# Daphnia magna 26S proteasome non-ATPase regulatory subunit (APZ42_031728) [A0A0P5GFV9]

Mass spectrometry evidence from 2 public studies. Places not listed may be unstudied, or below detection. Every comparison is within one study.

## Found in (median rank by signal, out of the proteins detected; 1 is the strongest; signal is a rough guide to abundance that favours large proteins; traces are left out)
  whole organism; no. 760 of 2300 (1 study)
  gut; no. 1400 of 5000 (1 study)
  whole body; no. 1300 of 4400 (1 study)